== Stationary versus exponential growth phase proteome of Francisella novicida U112 ==

Parental Francisella novicida U112 cells were grown in brain heart infusion broth either to mid-exponential phase or overnight into stationary phase. Whole-cell lysates were then compared by label-free mass spectrometry. The type V-A CRISPR-Cas system, including the Cas12 nuclease, is known to be induced at stationary phase and high cell density in this strain.

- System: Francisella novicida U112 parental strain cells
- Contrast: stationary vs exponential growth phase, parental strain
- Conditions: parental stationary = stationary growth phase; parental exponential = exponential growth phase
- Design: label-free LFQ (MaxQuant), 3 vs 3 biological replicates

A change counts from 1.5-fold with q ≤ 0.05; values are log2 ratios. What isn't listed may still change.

Of 1304 proteins compared, 166 were higher and 99 lower in “parental stationary” than in “parental exponential”.

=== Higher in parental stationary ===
- Heat shock protein, HSP20 family (FTN_1769); +4.6, 3/3 agree
- Pyridoxal-dependent decarboxylase (FTN_1684); +3.4, 3/3 agree
- Siderophore biosynthesis protein (frgA); +3.3, 3/3 agree
- Phosphoribosyl-AMP cyclohydrolase (FTN_1021); +3.2, 3/3 agree
- Bifunctional protein: 3-hydroxacyl-CoA dehydrogenase/acyl-CoA-binding protein (FTN_1438); +2.3, 3/3 agree
- acetyl-CoA C-acyltransferase (fadA); +2.2, 3/3 agree
- Chaperone protein ClpB (clpB); +2.1, 3/3 agree
- Dihydroorotase (pyrC); +2.0, 3/3 agree
- Acyl-coenzyme A dehydrogenase (fadE); +1.9, 3/3 agree
- Long-chain-fatty-acid--CoA ligase (fadD); +1.9, 3/3 agree
- NADH:ubiquinone reductase (non-electrogenic) (ndh); +1.9, 3/3 agree
- Uncharacterized protein (FTN_0643); +1.9, 3/3 agree
- LemA-like protein (FTN_0391); +1.9, 3/3 agree
- Short-chain alcohol dehydrogenase-like dehydrogenase (FTN_0359); +1.8, 3/3 agree
- Uncharacterized protein (FTN_0721); +1.7, 3/3 agree
- Uncharacterized protein (FTN_0677); +1.5, 3/3 agree
- Co-chaperonin GroES (groES); +1.5, 3/3 agree
- Intracellular growth locus protein C (iglC); +1.4, 3/3 agree
- Transcriptional regulator (FTN_0850); +1.4, 3/3 agree
- phosphoglucomutase (alpha-D-glucose-1,6-bisphosphate-dependent) (pgm); +1.4, 3/3 agree
- Indolepyruvate decarboxylase (ipdC); +1.4, 3/3 agree
- Aminomethyltransferase (gcvT); +1.4, 3/3 agree
- Uncharacterized protein (FTN_1451); +1.4, 3/3 agree
- Isochorismatase family protein (FTN_0785); +1.4, 3/3 agree
- thioredoxin-dependent peroxiredoxin (bcp); +1.4, 3/3 agree
- Bacterioferritin (bfr); +1.3, 3/3 agree
- Intracellular growth locus protein B (iglB); +1.3, 3/3 agree
- Uncharacterized protein (FTN_1618); +1.3, 3/3 agree
- UPF0114 protein FTN_0169 (FTN_0169); +1.3, 3/3 agree
- Uncharacterized protein (FTN_0225); +1.3, 3/3 agree
- Uncharacterized protein (FTN_1022); +1.2, 3/3 agree
- Intracellular growth locus protein A (iglA); +1.2, 3/3 agree
- Universal stress protein (uspA); +1.2, 3/3 agree
- Uncharacterized protein (pdpD); +1.2, 3/3 agree
- Uncharacterized protein (FTN_1741); +1.2, 3/3 agree
- Bifunctional NAD(P)H-hydrate repair enzyme (nnrD); +1.2, 3/3 agree
- Chaperonin GroEL (groEL); +1.2, 3/3 agree
- Glycine cleavage system H protein (gcvH); +1.2, 3/3 agree
- L-serine dehydratase (sdaA); +1.2, 3/3 agree
- Uncharacterized protein (FTN_1531); +1.2, 3/3 agree
- Uncharacterized protein (FTN_0878); +1.2, 3/3 agree
- beta-N-acetylhexosaminidase (bglX); +1.2, 3/3 agree
- Uncharacterized protein (FTN_0893); +1.1, 3/3 agree
- Uncharacterized protein (FTN_0477); +1.1, 3/3 agree
- Superoxide dismutase (sodC); +1.1, 3/3 agree
- Uncharacterized protein (FTN_1261); +1.1, 3/3 agree
- Peroxiredoxin of the AhpC/TSA family (FTN_0973); +1.1, 3/3 agree
- Carbamoyl phosphate synthase large chain (carB); +1.1, 3/3 agree
- Major facilitator superfamily (MFS) transport protein (FTN_0620); +1.0, 3/3 agree
- Ferredoxin (FTN_0117); +1.0, 3/3 agree
- Probable glycine dehydrogenase (decarboxylating) subunit 2 (gcvPB); +1.0, 3/3 agree
- Oxidoreductase (FTN_1049); +1.0, 3/3 agree
- Uncharacterized NAD(FAD)-dependent dehydrogenase (naoX); +1.0, 3/3 agree
- Carbon-nitrogen hydrolase (FTN_1383); +1.0, 3/3 agree
- Transcriptional regulator, LysR family (FTN_0094); +1.0, 3/3 agree
- Cyanophycin synthetase (cphA); +1.0, 3/3 agree
- Orotidine 5-phosphate decarboxylase (pyrF); +1.0, 3/3 agree
- Uncharacterized protein (FTN_1016); +1.0, 3/3 agree
- Heat shock protein 15 (hslR); +1.0, 3/3 agree
- Ribosome hibernation promoting factor (FTN_1296); +1.0, 3/3 agree
- 1,6-anhydro-N-acetylmuramyl-L-alanine amidase AmpD (ampD); +1.0, 3/3 agree
- Nitroreductase (FTN_0095); +0.9, 3/3 agree
- Glucose-1-phosphate adenylyltransferase (glgC); +0.9, 3/3 agree
- Serine hydroxymethyltransferase (glyA); +0.9, 3/3 agree
- Chaperone protein HtpG (htpG); +0.9, 3/3 agree
- Formate dehydrogenase (FTN_1719); +0.9, 3/3 agree
- Probable glycine dehydrogenase (decarboxylating) subunit 1 (gcvPA); +0.9, 3/3 agree
- Chitin-binding protein (cbpA); +0.9, 3/3 agree
- Short chain dehydrogenase (FTN_0807); +0.9, 3/3 agree
- 2-amino-4-hydroxy-6-hydroxymethyldihydropteridine pyrophosphokinase (FTN_0819); +0.9, 3/3 agree
- Uridine phosphorylase (udp); +0.9, 3/3 agree
- Glycogen synthase (glgA); +0.9, 3/3 agree
- Acetoacetate decarboxylase (FTN_0808); +0.9, 3/3 agree
- Uncharacterized protein (FTN_1516); +0.9, 3/3 agree
- bis(5-nucleosyl)-tetraphosphatase (symmetrical) (apaH); +0.9, 3/3 agree
- Transcriptional regulator, LysR family (FTN_0392); +0.9, 3/3 agree
- Biotin carboxylase (accC); +0.9, 3/3 agree
- Uncharacterized protein (FTN_1440); +0.9, 3/3 agree
- L-threonine 3-dehydrogenase (tdh); +0.9, 3/3 agree
- Uncharacterized protein (FTN_0786); +0.9, 3/3 agree
- Uncharacterized protein (FTN_0740); +0.9, 3/3 agree
- Pantothenate synthetase (panC); +0.9, 3/3 agree
- Galactose mutarotase (FTN_1697); +0.9, 3/3 agree
- Uncharacterized protein (FTN_1020); +0.9, 3/3 agree
- Choloylglycine hydrolase family protein (FTN_1252); +0.8, 3/3 agree
- Methyltransferase (FTN_1158); +0.8, 3/3 agree
- chorismate mutase (FTN_0033); +0.8, 3/3 agree
- PF03932 family protein CutC (cutC); +0.8, 3/3 agree
- Uncharacterized protein (FTN_0523); +0.8, 3/3 agree
- UTP--glucose-1-phosphate uridylyltransferase (galU); +0.8, 3/3 agree
- Carbamoyl phosphate synthase small chain (carA); +0.8, 3/3 agree
- DNA repair protein RecN (recN); +0.8, 3/3 agree
- Exodeoxyribonuclease 7 large subunit (xseA); +0.8, 3/3 agree
- Uncharacterized protein (FTN_1167); +0.8, 3/3 agree
- N-acetylglucosamine-6-phosphate deacetylase (nagA); +0.8, 3/3 agree
- Protein adenylyltransferase SelO (selO); +0.8, 3/3 agree
- Oxidative stress transcriptional regulator (oxyR); +0.8, 3/3 agree
- Uncharacterized protein (FTN_1751); +0.8, 3/3 agree
- Bifunctional ligase/repressor BirA (birA); +0.8, 3/3 agree
- RecBCD enzyme subunit RecD (recD); +0.8, 3/3 agree
- aldehyde dehydrogenase (NAD(+)) (FTN_0963); +0.8, 3/3 agree
- Intracellular growth locus protein D (iglD); +0.8, 3/3 agree
- Ferric uptake regulation protein (fur); +0.8, 3/3 agree
- MnmC-like methyltransferase domain-containing protein (FTN_1343); +0.8, 3/3 agree
- Malonyl CoA-acyl carrier protein transacylase (fabD); +0.8, 3/3 agree
- Tetrahydrodipicolinate succinylase subunit (dapD); +0.8, 3/3 agree
- Uncharacterized protein (FTN_0817); +0.8, 3/3 agree
- 2-oxoadipate dioxygenase/decarboxylase (FTN_0962); +0.7, 3/3 agree
- Single-stranded DNA-binding protein (ssb); +0.7, 3/3 agree
- RecBCD enzyme subunit RecB (recB); +0.7, 3/3 agree
- Transcriptional regulator, LysR family (FTN_1300); +0.7, 3/3 agree
- Deoxyguanosinetriphosphate triphosphohydrolase-like protein (FTN_0632); +0.7, 3/3 agree
- Uncharacterized protein (FTN_1695); +0.7, 3/3 agree
- Uncharacterized protein (FTN_0393); +0.7, 3/3 agree
- ROK family protein (FTN_0810); +0.7, 3/3 agree
- Diaminopimelate decarboxylase (lysA); +0.7, 3/3 agree
- Uncharacterized protein (FTN_1442); +0.7, 3/3 agree
- Uncharacterized protein (FTN_0032); +0.7, 3/3 agree
- Glutamine amidotransferases class-II family protein (FTN_1147); +0.7, 3/3 agree
- Chaperone protein DnaK (dnaK); +0.7, 3/3 agree
- DUF3833 domain-containing protein (FTN_1458); +0.7, 3/3 agree
- Potassium channel protein (FTN_0998); +0.7, 3/3 agree
- Aldolase/adducin class II family protein (FTN_1018); +0.7, 3/3 agree
- Mg-dependent DNase (FTN_1732); +0.7, 3/3 agree
- Uncharacterized protein (FTN_1317); +0.7, 3/3 agree
- Deoxyguanosinetriphosphate triphosphohydrolase-like protein (FTN_0587); +0.7, 3/3 agree
- Transcriptional regulator, LysR family (FTN_1099); +0.7, 3/3 agree
- Uridine phosphorylase (deoD); +0.7, 3/3 agree
- Uncharacterized protein (FTN_0439); +0.7, 3/3 agree
- Uncharacterized protein (FTN_0670); +0.7, 3/3 agree
- Acetyltransferase (FTN_1398); +0.7, 3/3 agree
- Uncharacterized protein (FTN_0065); +0.7, 3/3 agree
- Protein-disulfide isomerase (FTN_0597); +0.7, 3/3 agree
- Isochorismatase family protein (FTN_1097); +0.7, 3/3 agree
- Transcriptional regulator, ArsR family (FTN_1393); +0.7, 3/3 agree
- Peptide-acetyl-coenzyme A transporter (PAT) family protein (ampG); +0.6, 3/3 agree
- Uncharacterized protein (FTN_0575); +0.6, 3/3 agree
- Uncharacterized protein (FTN_0427); +0.6, 3/3 agree
- AMP-binding enzyme (FTN_0821); +0.6, 3/3 agree
- 3-oxoacyl-[acyl-carrier-protein] reductase (fabG); +0.6, 3/3 agree
- Glucose kinase (Glucokinase) (glk); +0.6, 3/3 agree
- Sua5/YciO/YrdC family protein (FTN_0465); +0.6, 3/3 agree
- Phosphoheptose isomerase (FTN_0104); +0.6, 3/3 agree
- Cytidine deaminase (cdd); +0.6, 3/3 agree
- S-(hydroxymethyl)glutathione dehydrogenase (adhC); +0.6, 3/3 agree
- Zinc-binding alcohol dehydrogenase (FTN_1760); +0.6, 3/3 agree
- RecBCD enzyme subunit RecC (recC); +0.6, 3/3 agree
- Zn-dependent protease with chaperone function (htpX); +0.6, 3/3 agree
- Uncharacterized protein (FTN_1764); +0.6, 3/3 agree
- tRNA threonylcarbamoyladenosine biosynthesis protein TsaE (FTN_0274); +0.6, 3/3 agree
- Fe2+ transport system protein A (feoA); +0.6, 3/3 agree
- Cysteine desulfurase (iscS); +0.6, 3/3 agree

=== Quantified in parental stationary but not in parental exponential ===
- Uncharacterized protein (FTN_1122); 3/3 replicates
- Uncharacterized protein (FTN_1124); 3/3 replicates
- Chitinase (chiB); 3/3 replicates
- Uncharacterized protein (FTN_1068); 3/3 replicates
- Uncharacterized protein (FTN_0961); 3/3 replicates
- Membrane ion antiporter regulator (chaB); 3/3 replicates
- aspartate carbamoyltransferase (pyrB); 3/3 replicates
- Bcr/CflA family efflux transporter (FTN_1685); 3/3 replicates
- Hypothetical membrane protein (FTN_0398); 3/3 replicates
- Short chain dehydrogenase (FTN_1125); 3/3 replicates
- Hypothetical membrane protein (FTN_1181); 3/3 replicates
- 3-methyl-2-oxobutanoate hydroxymethyltransferase (panB); 3/3 replicates
- ATP-dependent dethiobiotin synthetase BioD (bioD); 3/3 replicates
- 1-acylglycerol-3-phosphate acyltransferase (plsC); 3/3 replicates

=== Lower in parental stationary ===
- Uncharacterized protein (FTN_0037); -2.2, 3/3 agree
- Uncharacterized protein (FTN_0067); -2.1, 2/2 agree
- Cold shock protein, DNA-binding (cspC); -1.9, 3/3 agree
- Periplasmic L-asparaginase II (ansB); -1.9, 2/2 agree
- LPS-assembly protein LptD (ostA2); -1.8, 3/3 agree
- Uncharacterized protein (FTN_0864); -1.5, 3/3 agree
- Cytochrome bd-I terminal oxidase subunit I (cydA); -1.5, 3/3 agree
- Short chain dehydrogenase (FTN_0957); -1.5, 3/3 agree
- Glutathione-dependent peroxiredoxin (FTN_0958); -1.5, 3/3 agree
- Membrane fusion protein (FTN_1276); -1.4, 3/3 agree
- UPF0301 protein FTN_0866 (FTN_0866); -1.4, 3/3 agree
- Uncharacterized protein (FTN_0444); -1.3, 3/3 agree
- Cytochrome bd-I terminal oxidase subunit II (cydB); -1.3, 3/3 agree
- Uncharacterized protein (FTN_0939); -1.2, 2/2 agree
- Outer membrane efflux protein (FTN_1277); -1.1, 3/3 agree
- PAC domain-containing protein (FTN_0862); -1.1, 3/3 agree
- ATP-dependent RNA helicase DeaD (deaD); -1.1, 3/3 agree
- Catalase-peroxidase (katG); -1.1, 3/3 agree
- Ribosome-recycling factor (frr); -1.1, 3/3 agree
- Uridylate kinase (pyrH); -1.1, 3/3 agree
- LPS fatty acid acyltransferase (FTN_0072); -1.0, 3/3 agree
- PKD/Chitinase domain-containing protein (FTN_0714); -1.0, 3/3 agree
- Ferrochelatase (hemH); -1.0, 3/3 agree
- Elongation factor P (efp); -1.0, 3/3 agree
- acetolactate synthase (ilvN); -0.9, 3/3 agree
- Uncharacterized protein (FTN_0040); -0.9, 3/3 agree
- Endonuclease (FTN_1073); -0.9, 3/3 agree
- SAM-dependent methyltransferase (FTN_1495); -0.9, 3/3 agree
- Membrane protein insertase YidC (yidC); -0.9, 3/3 agree
- Apolipoprotein N-acyltransferase (lnt); -0.9, 2/2 agree
- Signal peptidase I (lepB); -0.9, 3/3 agree
- Mechanosensitive ion channel protein (FTN_0566); -0.9, 2/2 agree
- Magnesium and cobalt efflux protein CorC (FTN_1066); -0.9, 3/3 agree
- Uncharacterized protein (FTN_1216); -0.9, 3/3 agree
- Serine-type D-Ala-D-Ala carboxypeptidase (FTN_0635); -0.9, 3/3 agree
- Oligoribonuclease (orn); -0.9, 3/3 agree
- NADPH-dependent FMN reductase (FTN_0471); -0.8, 3/3 agree
- Type IV pili associated protein (pilN); -0.8, 3/3 agree
- ATP synthase subunit c (atpE); -0.8, 3/3 agree
- Haloacid dehalogenase-like hydrolase (FTN_1211); -0.8, 3/3 agree
- Protein translocase subunit SecD (secD); -0.8, 3/3 agree
- Type IV pili polytopic inner membrane protein (pilC); -0.8, 3/3 agree
- Long-chain-fatty-acid--CoA ligase (FTN_1273); -0.8, 3/3 agree
- Uncharacterized protein (FTN_0944); -0.8, 3/3 agree
- Lipolytic enzyme (FTN_0436); -0.8, 3/3 agree
- ABC transporter, involved in lipoprotein release, permease component (FTN_0502); -0.8, 3/3 agree
- Small conductance mechanosensitive ion channel (MscS) family protein (FTN_0872); -0.8, 3/3 agree
- asparagine synthase (glutamine-hydrolyzing) (asnB); -0.8, 3/3 agree
- Uncharacterized protein (FTN_1519); -0.8, 3/3 agree
- Uncharacterized protein (FTN_0715); -0.8, 3/3 agree
- 3-hydroxyacyl-[acyl-carrier-protein] dehydratase FabZ (fabZ); -0.8, 3/3 agree
- Type IV pili, pilus assembly protein (pilF); -0.7, 3/3 agree
- Cell division protein FtsB (ftsB); -0.7, 3/3 agree
- S-adenosylmethionine synthase (metK); -0.7, 3/3 agree
- Peptidase family S49 protein (sohB); -0.7, 3/3 agree
- Membrane-bound lytic murein transglycosylase A (mltA); -0.7, 3/3 agree
- ROK family protein (FTN_0618); -0.7, 3/3 agree
- Protein-export membrane protein SecF (secF); -0.7, 3/3 agree
- LPS-assembly lipoprotein LptE (lptE); -0.7, 3/3 agree
- Lipid exporter (LipidE) family protein (msbA); -0.7, 3/3 agree
- DNA polymerase III subunit delta (holB); -0.7, 3/3 agree
- DNA polymerase III subunit epsilon (dnaQ); -0.7, 3/3 agree
- Cytochrome bo(3) ubiquinol oxidase subunit 1 (cyoB); -0.7, 3/3 agree
- Uncharacterized protein (FTN_0925); -0.7, 3/3 agree
- Uncharacterized protein (FTN_0788); -0.7, 3/3 agree
- BNR/Asp-box repeat protein (kdoH1); -0.7, 3/3 agree
- Acetyltransferase component of pyruvate dehydrogenase complex (aceF); -0.7, 3/3 agree
- Transcription termination factor Rho (rho); -0.7, 3/3 agree
- Uncharacterized protein (FTN_0937); -0.7, 3/3 agree
- tRNA-2-methylthio-N(6)-dimethylallyladenosine synthase (miaB); -0.7, 3/3 agree
- Glycosyl transferase, group 1 (wbtN); -0.7, 3/3 agree
- Uncharacterized protein (FTN_1053); -0.7, 3/3 agree
- Protein translocase subunit SecY (secY); -0.7, 3/3 agree
- Uncharacterized protein (FTN_1387); -0.7, 3/3 agree
- ATP-binding cassette (ABC) superfamily protein (FTN_1405); -0.7, 3/3 agree
- Uncharacterized protein (FTN_1734); -0.6, 3/3 agree
- Uncharacterized protein (FTN_0047); -0.6, 3/3 agree
- Acid phosphatase, HAD superfamily protein (FTN_1061); -0.6, 3/3 agree
- Formamidopyrimidine-DNA glycosylase (mutM); -0.6, 3/3 agree
- Type IV pili, pilus assembly protein (pilV); -0.6, 3/3 agree
- Uncharacterized protein (FTN_0482); -0.6, 3/3 agree
- Type IV pili secretin component (pilQ); -0.6, 3/3 agree
- Uncharacterized protein (FTN_0929); -0.6, 3/3 agree
- 3-demethoxyubiquinol 3-hydroxylase (coq7); -0.6, 3/3 agree
- Uncharacterized protein (FTN_1369); -0.6, 3/3 agree
- penicillin-binding protein activator LpoB (FTN_1449); -0.6, 3/3 agree
- Uncharacterized protein (FTN_0904); -0.6, 3/3 agree
- Gamma-glutamylcyclotransferase (FTN_0599); -0.6, 2/2 agree
- Large ribosomal subunit protein bL34 (rpmH); -0.6, 3/3 agree
- Lysine--tRNA ligase (lysU); -0.6, 3/3 agree
- RND efflux transporter, AcrB/AcrD/AcrF family (FTN_1610); -0.6, 3/3 agree
- Large ribosomal subunit protein bL27 (rpmA); -0.6, 3/3 agree
- Tetraacyldisaccharide 4'-kinase (lpxK); -0.6, 3/3 agree
- 23S rRNA (uracil(1939)-C(5))-methyltransferase RlmD (rlmD); -0.6, 3/3 agree
- Translation initiation factor IF-3 (infC); -0.6, 3/3 agree

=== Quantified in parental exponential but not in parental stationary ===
- type I site-specific deoxyribonuclease (FTN_0287); 3/3 replicates
- Transcriptional regulator (FTN_0795); 3/3 replicates
- Cold shock protein, DNA-binding (cspA); 3/3 replicates
- Uncharacterized protein (FTN_0940); 3/3 replicates

Stress chaperones rise strongly in stationary phase: the HSP20-family protein FTN_1769, ClpB and GroES. Fatty-acid beta-oxidation enzymes, bacterioferritin and the pathogenicity island proteins IglB and IglC also rise. Falling proteins include the cold shock proteins CspC and CspA, cytochrome bd oxidase subunits CydA and CydB, and translation factors such as EF-P, ribosome-recycling factor and IF-3, consistent with slowed growth.